## Zea mays LOC100285758 – Peptidylprolyl isomerase

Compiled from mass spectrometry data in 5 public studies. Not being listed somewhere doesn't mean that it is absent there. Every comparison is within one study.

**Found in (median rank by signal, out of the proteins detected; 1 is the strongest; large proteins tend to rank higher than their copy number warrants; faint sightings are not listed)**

• leaf | #940 of 1700 (1 study)
• root | #2000 of 3700 (2 studies, 1200 to 2800)

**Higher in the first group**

• RuBisCO-depleted leaf extracts of maize inbred B73 | drought (10 days) vs well-watered, in inbred B73 | 1.6× (n=3)
• leaves of popcorn maize seedlings of the osmotic-sensitive inbred line 1877-3 | PEG osmotic stress vs control in sensitive line | 2.4× (n=3)

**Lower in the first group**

• leaves of drought-sensitive popcorn inbred line L61 (Zea mays var. everta) | water stress vs well-watered | 1.7× (n=3)